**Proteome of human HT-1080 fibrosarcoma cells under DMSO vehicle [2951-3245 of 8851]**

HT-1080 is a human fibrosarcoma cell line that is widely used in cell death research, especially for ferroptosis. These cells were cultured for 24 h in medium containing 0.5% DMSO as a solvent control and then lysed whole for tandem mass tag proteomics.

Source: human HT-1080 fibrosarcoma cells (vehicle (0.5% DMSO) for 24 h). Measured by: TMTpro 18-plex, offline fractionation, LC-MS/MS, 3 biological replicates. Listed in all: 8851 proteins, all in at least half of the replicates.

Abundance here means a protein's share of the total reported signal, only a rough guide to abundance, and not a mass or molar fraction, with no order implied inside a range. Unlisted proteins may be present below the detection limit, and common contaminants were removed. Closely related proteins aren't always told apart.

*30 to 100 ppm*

| gene | accession | name |
| --- | --- | --- |
| AAR2 | A0A7P0TA70 | Isoform of Q9Y312, Protein AAR2 homolog |
| ABRAXAS2 | Q15018 | BRISC complex subunit Abraxas 2 |
| ACAA1 | P09110 | 3-ketoacyl-CoA thiolase, peroxisomal |
| ACOX3 | O15254 | Peroxisomal acyl-coenzyme A oxidase 3 |
| AFG2B | Q9BVQ7 | ATPase family gene 2 protein homolog B |
| AGRN | O00468 | Agrin |
| AK4 | P27144 | Adenylate kinase 4, mitochondrial |
| AKAP1 | Q92667 | A-kinase anchor protein 1, mitochondrial |
| AKAP9 | A0A7P0TBH8 | Isoform of Q99996, A-kinase anchoring protein 9 |
| AKR1C3 | A0A0A0MSS8 | Isoform of P42330, Aldo-keto reductase family 1 member C3 |
| APOBEC3B | Q9UH17 | DNA dC->dU-editing enzyme APOBEC-3B |
| APOO | Q9BUR5 | MICOS complex subunit MIC26 |
| ARF6 | P62330 | ADP-ribosylation factor 6 |
| ARFGAP1 | Q8N6T3 | ADP-ribosylation factor GTPase-activating protein 1 |
| ARFGEF2 | Q9Y6D5 | Brefeldin A-inhibited guanine nucleotide-exchange protein 2 |
| ARHGAP35 | Q9NRY4 | Rho GTPase-activating protein 35 |
| ARHGAP5 | Q13017 | Rho GTPase-activating protein 5 |
| ARHGEF12 | Q9NZN5 | Rho guanine nucleotide exchange factor 12 |
| ARID1B | Q8NFD5 | AT-rich interactive domain-containing protein 1B |
| ARID4B | Q4LE39 | AT-rich interactive domain-containing protein 4B |
| ARL1 | P40616 | ADP-ribosylation factor-like protein 1 |
| ARMC8 | Q8IUR7 | Armadillo repeat-containing protein 8 |
| ATP6V0A2 | Q9Y487 | V-type proton ATPase 116 kDa subunit a 2 |
| ATP6V1F | Q16864 | V-type proton ATPase subunit F |
| BABAM2 | Q9NXR7 | BRISC and BRCA1-A complex member 2 |
| BAG5 | Q9UL15 | BAG family molecular chaperone regulator 5 |
| BAX | Q07812 | Apoptosis regulator BAX |
| BCS1L | Q9Y276 | Mitochondrial chaperone BCS1 |
| BLVRB | P30043 | Flavin reductase (NADPH) |
| BNIP1 | Q12981 | Vesicle transport protein SEC20 |
| BRD8 | B5MCW3 | Isoform of Q9H0E9, Bromodomain containing 8 |
| BROX | Q5VW32 | BRO1 domain-containing protein BROX |
| CAMSAP2 | Q08AD1 | Calmodulin-regulated spectrin-associated protein 2 |
| CAP2 | P40123 | Adenylyl cyclase-associated protein 2 |
| CAPG | P40121 | Macrophage-capping protein |
| CCDC12 | Q8WUD4 | Coiled-coil domain-containing protein 12 |
| CCDC43 | Q96MW1 | Coiled-coil domain-containing protein 43 |
| CCNH | P51946 | Cyclin-H |
| CDC42EP1 | Q00587 | Cdc42 effector protein 1 |
| CDK17 | Q00537 | Cyclin-dependent kinase 17 |
| CDK9 | P50750 | Cyclin-dependent kinase 9 |
| CHAF1B | Q13112 | Chromatin assembly factor 1 subunit B |
| CIAO2B | Q9Y3D0 | Cytosolic iron-sulfur assembly component 2B |
| CLASP2 | A0A804HJG7 | Isoform of O75122, Cytoplasmic linker associated protein 2 |
| CLPP | Q16740 | ATP-dependent Clp protease proteolytic subunit, mitochondrial |
| CLPTM1L | Q96KA5 | Lipid scramblase CLPTM1L |
| CMSS1 | Q9BQ75 | Protein CMSS1 |
| CNOT9 | Q92600 | CCR4-NOT transcription complex subunit 9 |
| COA3 | Q9Y2R0 | Cytochrome c oxidase assembly factor 3 homolog, mitochondrial |
| COA7 | Q96BR5 | Cytochrome c oxidase assembly factor 7 |
| COPG2 | Q9UBF2 | Coatomer subunit gamma-2 |
| COX7C | P15954 | Cytochrome c oxidase subunit 7C, mitochondrial |
| CRK | P46108 | Adapter molecule crk |
| CSNK2B | Q5SRQ6 | Isoform of P67870, Casein kinase II subunit beta |
| CTBP1 | Q13363 | C-terminal-binding protein 1 |
| CTH | P32929 | Cystathionine gamma-lyase |
| DAPK3 | O43293 | Death-associated protein kinase 3 |
| DCK | D6RFG8 | Isoform of P27707, Deoxycytidine kinase |
| DCTD | P32321 | Deoxycytidylate deaminase |
| DDX20 | Q9UHI6 | Probable ATP-dependent RNA helicase DDX20 |
| DDX41 | Q9UJV9 | Probable ATP-dependent RNA helicase DDX41 |
| DDX55 | Q8NHQ9 | ATP-dependent RNA helicase DDX55 |
| DHX33 | Q9H6R0 | ATP-dependent RNA helicase DHX33 |
| DIAPH2 | O60879 | Protein diaphanous homolog 2 |
| DIAPH3 | Q9NSV4 | Protein diaphanous homolog 3 |
| DLGAP4 | Q9Y2H0 | Disks large-associated protein 4 |
| DNAJC19 | Q96DA6 | Mitochondrial import inner membrane translocase subunit TIM14 |
| DNAJC5 | Q9H3Z4 | DnaJ homolog subfamily C member 5 |
| DOCK1 | Q14185 | Dedicator of cytokinesis protein 1 |
| DOK1 | Q99704 | Docking protein 1 |
| DPF2 | A0A994J6A8 | Isoform of Q92785, Double PHD fingers 2 |
| DPH5 | Q9H2P9 | Diphthine methyl ester synthase |
| DUS3L | Q96G46 | tRNA-dihydrouridine(47) synthase [NAD(P)(+)]-like |
| EARS2 | Q5JPH6 | Nondiscriminating glutamyl-tRNA synthetase EARS2, mitochondrial |
| ECT2 | Q9H8V3 | Protein ECT2 |
| EIF2B3 | Q9NR50 | Translation initiation factor eIF2B subunit gamma |
| ELMO2 | Q96JJ3 | Engulfment and cell motility protein 2 |
| EMP3 | P54852 | Epithelial membrane protein 3 |
| ENG | P17813 | Endoglin |
| ENOPH1 | Q9UHY7 | Enolase-phosphatase E1 |
| ENPP1 | P22413 | Ectonucleotide pyrophosphatase/phosphodiesterase family member 1 |
| ENSA | Q5T5H1 | Isoform of O43768, Endosulfine alpha |
| EPS8 | A0A2R8YE63 | Isoform of Q12929, Epidermal growth factor receptor pathway substrate 8 |
| ERCC4 | Q92889 | DNA repair endonuclease XPF |
| ERI3 | O43414 | ERI1 exoribonuclease 3 |
| EXOC7 | Q9UPT5 | Exocyst complex component 7 |
| EXOC8 | Q8IYI6 | Exocyst complex component 8 |
| F8W031 | F8W031 | readthrough, DUF3456 domain-containing protein |
| FBXL18 | Q96ME1 | F-box/LRR-repeat protein 18 |
| FBXO22 | Q8NEZ5 | F-box only protein 22 |
| FN3KRP | Q9HA64 | Ketosamine-3-kinase |
| FNDC3A | Q9Y2H6 | Fibronectin type-III domain-containing protein 3A |
| FTSJ1 | Q9UET6 | tRNA (cytidine(32)/guanosine(34)-2'-O)-methyltransferase |
| FYTTD1 | Q96QD9 | UAP56-interacting factor |
| FZD6 | O60353 | Frizzled-6 |
| GAA | P10253 | Lysosomal alpha-glucosidase |
| GALK1 | P51570 | Galactokinase |
| GCDH | Q92947 | Glutaryl-CoA dehydrogenase, mitochondrial |
| GIGYF1 | O75420 | GRB10-interacting GYF protein 1 |
| GLA | P06280 | Alpha-galactosidase A |
| GNA13 | Q14344 | Guanine nucleotide-binding protein subunit alpha-13 |
| GNPAT | O15228 | Dihydroxyacetone phosphate acyltransferase |
| GOSR1 | O95249 | Golgi SNAP receptor complex member 1 |
| GOSR2 | I3NI02 | Isoform of O14653, Golgi SNAP receptor complex member 2 |
| GPAT3 | Q53EU6 | Glycerol-3-phosphate acyltransferase 3 |
| GPATCH11 | Q8N954 | G patch domain-containing protein 11 |
| GTF2A1 | P52655 | Transcription initiation factor IIA subunit 1 |
| HAUS6 | Q7Z4H7 | HAUS augmin-like complex subunit 6 |
| HEBP2 | Q9Y5Z4 | Heme-binding protein 2 |
| HEXIM1 | O94992 | Protein HEXIM1 |
| HIBADH | P31937 | 3-hydroxyisobutyrate dehydrogenase, mitochondrial |
| HNRNPLL | V9GYK2 | Isoform of Q8WVV9, Heterogeneous nuclear ribonucleoprotein L like |
| HPF1 | Q9NWY4 | Histone PARylation factor 1 |
| HPS6 | Q86YV9 | BLOC-2 complex member HPS6 |
| HS2ST1 | Q7LGA3 | Heparan sulfate 2-O-sulfotransferase 1 |
| HSBP1 | O75506 | Heat shock factor-binding protein 1 |
| IGBP1 | P78318 | Immunoglobulin-binding protein 1 |
| INPPL1 | O15357 | Phosphatidylinositol 3,4,5-trisphosphate 5-phosphatase 2 |
| INTS11 | Q5TA45 | Integrator complex subunit 11 |
| IPO8 | O15397 | Importin-8 |
| IRF2BPL | Q9H1B7 | Probable E3 ubiquitin-protein ligase IRF2BPL |
| ISCU | Q9H1K1 | Iron-sulfur cluster assembly enzyme ISCU |
| ITSN1 | Q15811 | Intersectin-1 |
| JAK1 | P23458 | Tyrosine-protein kinase JAK1 |
| KIFBP | A0A1B0GUA3 | Isoform of Q96EK5, KIF-binding protein |
| KNOP1 | Q1ED39 | Lysine-rich nucleolar protein 1 |
| LENG8 | A0A087WUE4 | Isoform of Q96PV6, Leukocyte receptor cluster member 8 |
| LSM8 | O95777 | U6 snRNA-associated Sm-like protein LSm8 |
| LYRM7 | Q5U5X0 | Complex III assembly factor LYRM7 |
| MANBA | O00462 | Beta-mannosidase |
| MARK2 | E9PC69 | Isoform of Q7KZI7, non-specific serine/threonine protein kinase |
| MAVS | Q7Z434 | Mitochondrial antiviral-signaling protein |
| MCAT | Q8IVS2 | Malonyl-CoA-acyl carrier protein transacylase, mitochondrial |
| MCUR1 | Q96AQ8 | Mitochondrial calcium uniporter regulator 1 |
| MECR | Q9BV79 | Enoyl-[acyl-carrier-protein] reductase, mitochondrial |
| MED24 | A0A0B4J1W0 | Isoform of O75448, Mediator of RNA polymerase II transcription subunit 24 |
| MFF | A0A0A0MS29 | Isoform of Q9GZY8, Mitochondrial fission factor |
| MGA | A0A994J6L2 | Isoform of Q8IWI9, MAX dimerization protein MGA |
| MGME1 | Q9BQP7 | Mitochondrial genome maintenance exonuclease 1 |
| MGST1 | P10620 | Microsomal glutathione S-transferase 1 |
| MIEN1 | Q9BRT3 | Migration and invasion enhancer 1 |
| MIS18BP1 | Q6P0N0 | Mis18-binding protein 1 |
| MLKL | Q8NB16 | Mixed lineage kinase domain-like protein |
| MOSPD2 | Q8NHP6 | Motile sperm domain-containing protein 2 |
| MPG | P29372 | DNA-3-methyladenine glycosylase |
| MRPL21 | Q7Z2W9 | Large ribosomal subunit protein bL21m |
| MRPL27 | Q9P0M9 | Large ribosomal subunit protein bL27m |
| MRPL49 | Q13405 | Large ribosomal subunit protein mL49 |
| MRPL50 | Q8N5N7 | Large ribosomal subunit protein mL50 |
| MRPL53 | Q96EL3 | Large ribosomal subunit protein mL53 |
| MRPS10 | P82664 | Small ribosomal subunit protein uS10m |
| MT-ND2 | P03891 | NADH-ubiquinone oxidoreductase chain 2 |
| MTCL1 | A0A8Q3WKN6 | Isoform of Q9Y4B5, Microtubule crosslinking factor 1 |
| MTMR6 | Q9Y217 | Phosphatidylinositol-3,5-bisphosphate 3-phosphatase MTMR6 |
| MVD | P53602 | Diphosphomevalonate decarboxylase |
| MYADM | Q96S97 | Myeloid-associated differentiation marker |
| MYO19 | Q96H55 | Unconventional myosin-XIX |
| NAGK | Q9UJ70 | N-acetyl-D-glucosamine kinase |
| NCAPH2 | Q6IBW4 | Condensin-2 complex subunit H2 |
| NDUFA6 | A0A2Y9D025 | Isoform of P56556, NADH dehydrogenase [ubiquinone] 1 alpha subcomplex subunit 6 |
| NDUFAF1 | Q9Y375 | Complex I intermediate-associated protein 30, mitochondrial |
| NDUFAF5 | Q5TEU4 | Arginine-hydroxylase NDUFAF5, mitochondrial |
| NDUFB9 | Q9Y6M9 | NADH dehydrogenase [ubiquinone] 1 beta subcomplex subunit 9 |
| NDUFC2 | O95298 | NADH dehydrogenase [ubiquinone] 1 subunit C2 |
| NEDD1 | Q8NHV4 | Protein NEDD1 |
| NEPRO | Q6NW34 | Nucleolus and neural progenitor protein |
| NFS1 | Q9Y697 | Cysteine desulfurase |
| NGDN | A0A8V8TRJ3 | Isoform of Q8NEJ9, Neuroguidin |
| NIPSNAP3A | Q9UFN0 | Protein NipSnap homolog 3A |
| NLE1 | Q9NVX2 | Notchless protein homolog 1 |
| NMT2 | O60551 | Glycylpeptide N-tetradecanoyltransferase 2 |
| NSMCE1 | Q8WV22 | Non-structural maintenance of chromosomes element 1 homolog |
| NTMT1 | Q9BV86 | N-terminal Xaa-Pro-Lys N-methyltransferase 1 |
| NVL | O15381 | Nuclear valosin-containing protein-like |
| ORC5 | O43913 | Origin recognition complex subunit 5 |
| OS9 | A0A8V8TQI0 | Isoform of Q13438, Endoplasmic reticulum lectin |
| OSMR | Q99650 | Oncostatin-M-specific receptor subunit beta |
| P3H4 | Q92791 | Endoplasmic reticulum protein SC65 |
| PAAF1 | F5H0C4 | Isoform of Q9BRP4, Proteasomal ATPase associated factor 1 |
| PACS1 | Q6VY07 | Phosphofurin acidic cluster sorting protein 1 |
| PACSIN3 | Q9UKS6 | Protein kinase C and casein kinase substrate in neurons protein 3 |
| PAK4 | O96013 | Serine/threonine-protein kinase PAK 4 |
| PATL1 | Q86TB9 | Protein PAT1 homolog 1 |
| PAWR | Q96IZ0 | PRKC apoptosis WT1 regulator protein |
| PBXIP1 | Q96AQ6 | Pre-B-cell leukemia transcription factor-interacting protein 1 |
| PCCA | P05165 | Propionyl-CoA carboxylase alpha chain, mitochondrial |
| PCCB | E7EX59 | Isoform of P05166, Propionyl-CoA carboxylase subunit beta |
| PDXK | O00764 | Pyridoxal kinase |
| PFKFB3 | A0A1W2PR17 | Isoform of Q16875, 6-phosphofructo-2-kinase/fructose-2,6-biphosphatase 3 |
| PIEZO1 | Q92508 | Piezo-type mechanosensitive ion channel component 1 |
| PIGS | A0A994J7M6 | Isoform of Q96S52, Phosphatidylinositol glycan anchor biosynthesis class S |
| PIK3CA | P42336 | Phosphatidylinositol 4,5-bisphosphate 3-kinase catalytic subunit alpha isoform |
| PIKFYVE | Q9Y2I7 | 1-phosphatidylinositol 3-phosphate 5-kinase |
| PIN1 | Q13526 | Peptidyl-prolyl cis-trans isomerase NIMA-interacting 1 |
| PIP4K2C | Q8TBX8 | Phosphatidylinositol 5-phosphate 4-kinase type-2 gamma |
| PITHD1 | Q9GZP4 | PITH domain-containing protein 1 |
| PLAT | A0A7I2YQ93 | Isoform of P00750, t-plasminogen activator |
| PNISR | A0A7P0Z4K1 | Isoform of Q8TF01, PNN interacting serine and arginine rich protein |
| PPM1A | P35813 | Protein phosphatase 1A |
| PPP1R2 | P41236 | Protein phosphatase inhibitor 2 |
| PPP2R5E | Q16537 | Serine/threonine-protein phosphatase 2A 56 kDa regulatory subunit epsilon isoform |
| PQBP1 | O60828 | Polyglutamine-binding protein 1 |
| PRAF2 | O60831 | PRA1 family protein 2 |
| PRORP | O15091 | Mitochondrial ribonuclease P catalytic subunit |
| PRPF18 | Q99633 | Pre-mRNA-splicing factor 18 |
| PTDSS1 | P48651 | Phosphatidylserine synthase 1 |
| PTK2 | Q05397 | Focal adhesion kinase 1 |
| PTPRK | Q15262 | Receptor-type tyrosine-protein phosphatase kappa |
| PUS1 | Q9Y606 | Pseudouridylate synthase 1 homolog |
| QSER1 | A0A3B3IRW6 | Isoform of Q2KHR3, Glutamine and serine rich 1 |
| RAB23 | Q9ULC3 | Ras-related protein Rab-23 |
| RABGEF1 | Q9UJ41 | Rab5 GDP/GTP exchange factor |
| RABGGTB | P53611 | Geranylgeranyl transferase type-2 subunit beta |
| RABL6 | Q3YEC7 | Rab-like protein 6 |
| RAC2 | P15153 | Ras-related C3 botulinum toxin substrate 2 |
| RALBP1 | Q15311 | RalA-binding protein 1 |
| RAVER1 | A0A087WZ13 | Isoform of Q8IY67, Ribonucleoprotein, PTB binding 1 |
| RBM5 | P52756 | RNA-binding protein 5 |
| RBM7 | J3KPD3 | Isoform of Q9Y580, RNA binding motif protein 7 |
| REXO4 | Q9GZR2 | RNA exonuclease 4 |
| RMDN3 | Q96TC7 | Regulator of microtubule dynamics protein 3 |
| RNASEH2A | O75792 | Ribonuclease H2 subunit A |
| RNF113A | O15541 | E3 ubiquitin-protein ligase RNF113A |
| RNF214 | Q8ND24 | RING finger protein 214 |
| RNPS1 | Q15287 | RNA-binding protein with serine-rich domain 1 |
| RPL37 | P61927 | Large ribosomal subunit protein eL37 |
| SCFD2 | Q8WU76 | Sec1 family domain-containing protein 2 |
| SDHC | Q99643 | Succinate dehydrogenase cytochrome b560 subunit, mitochondrial |
| SEC24A | O95486 | Protein transport protein Sec24A |
| SELENOF | O60613 | Selenoprotein F |
| SEPTIN10 | B5ME97 | Isoform of Q9P0V9, Septin 10 |
| SERINC3 | Q13530 | Serine incorporator 3 |
| SHPRH | A0A0D9SFM0 | Isoform of Q149N8, SNF2 histone linker PHD RING helicase |
| SLC12A4 | Q9UP95 | Solute carrier family 12 member 4 |
| SLC2A3 | P11169 | Solute carrier family 2, facilitated glucose transporter member 3 |
| SLC30A7 | Q8NEW0 | Zinc transporter 7 |
| SLC35A4 | L0R6Q1 | SLC35A4 upstream open reading frame protein |
| SLC38A10 | Q9HBR0 | Solute carrier family 38 member 10 |
| SMAD3 | P84022 | Mothers against decapentaplegic homolog 3 |
| SMARCA1 | B7ZLQ5 | Isoform of P28370, SMARCA1 protein |
| SMARCB1 | Q12824 | SWI/SNF-related matrix-associated actin-dependent regulator of chromatin subfamily B member 1 |
| SNAP29 | O95721 | Synaptosomal-associated protein 29 |
| SNX17 | Q15036 | Sorting nexin-17 |
| SNX9 | A0A7P0T8C7 | Isoform of Q9Y5X1, Sorting nexin 9 |
| SORBS3 | O60504 | Vinexin |
| SPC24 | Q8NBT2 | Kinetochore protein Spc24 |
| SPECC1 | Q5M775 | Cytospin-B |
| SQLE | Q14534 | Squalene monooxygenase |
| SRSF4 | Q08170 | Serine/arginine-rich splicing factor 4 |
| SSX1 | Q16384 | Protein SSX1 |
| STARD13 | Q9Y3M8 | StAR-related lipid transfer protein 13 |
| STAU2 | Q9NUL3 | Double-stranded RNA-binding protein Staufen homolog 2 |
| STK26 | Q8NBY1 | Isoform of Q9P289, Serine/threonine kinase 26 |
| STRIP1 | Q5VSL9 | Striatin-interacting protein 1 |
| STX8 | Q9UNK0 | Syntaxin-8 |
| SUMO1 | B8ZZN6 | Isoform of P63165, Small ubiquitin like modifier 1 |
| SYNE2 | Q8WXH0 | Nesprin-2 |
| SYNM | O15061 | Synemin |
| TAOK1 | Q7L7X3 | Serine/threonine-protein kinase TAO1 |
| TBC1D13 | Q9NVG8 | TBC1 domain family member 13 |
| TBK1 | A0A494C045 | Isoform of Q9UHD2, TANK binding kinase 1 |
| TCF20 | Q9UGU0 | Transcription factor 20 |
| TGFBR2 | P37173 | TGF-beta receptor type-2 |
| THADA | Q6YHU6 | tRNA (32-2'-O)-methyltransferase regulator THADA |
| TIGAR | Q9NQ88 | Fructose-2,6-bisphosphatase TIGAR |
| TMA7 | Q9Y2S6 | Translation machinery-associated protein 7 |
| TMBIM6 | P55061 | Bax inhibitor 1 |
| TMED1 | Q13445 | Transmembrane emp24 domain-containing protein 1 |
| TMEM167A | Q8TBQ9 | Protein kish-A |
| TMEM30A | Q9NV96 | Cell cycle control protein 50A |
| TNS3 | Q68CZ2 | Tensin-3 |
| TOMM20 | Q15388 | Mitochondrial import receptor subunit TOM20 homolog |
| TRIM27 | P14373 | Zinc finger protein RFP |
| TRIP4 | Q15650 | Activating signal cointegrator 1 |
| TRMT112 | Q9UI30 | Multifunctional methyltransferase subunit TRM112-like protein |
| TRUB1 | Q8WWH5 | Pseudouridylate synthase TRUB1 |
| TTK | P33981 | Dual specificity protein kinase TTK |
| TUBA3C | P0DPH7 | Tubulin alpha-3C chain |
| TXNL4A | P83876 | Thioredoxin-like protein 4A |
| UBR2 | Q8IWV8 | E3 ubiquitin-protein ligase UBR2 |
| UGGT2 | Q9NYU1 | UDP-glucose:glycoprotein glucosyltransferase 2 |
| UPP1 | Q16831 | Uridine phosphorylase 1 |
| UQCRQ | O14949 | Cytochrome b-c1 complex subunit 8 |
| USP16 | Q9Y5T5 | Ubiquitin carboxyl-terminal hydrolase 16 |
| USP3 | Q9Y6I4 | Ubiquitin carboxyl-terminal hydrolase 3 |
| USP48 | Q86UV5 | Ubiquitin carboxyl-terminal hydrolase 48 |
| VPS16 | Q9H269 | Vacuolar protein sorting-associated protein 16 homolog |
| VPS18 | Q9P253 | Vacuolar protein sorting-associated protein 18 homolog |
| VPS36 | Q86VN1 | Vacuolar protein-sorting-associated protein 36 |
| WIZ | A0A669KAV7 | Isoform of O95785, WIZ zinc finger |
| YIPF3 | E7EQR8 | Isoform of Q9GZM5, Yip1 domain family member 3 |
| ZC3HC1 | Q86WB0 | Zinc finger C3HC-type protein 1 |
| ZFPL1 | O95159 | Zinc finger protein-like 1 |
| ZNF512 | Q96ME7 | Zinc finger protein 512 |
| ZNF706 | Q9Y5V0 | Zinc finger protein 706 |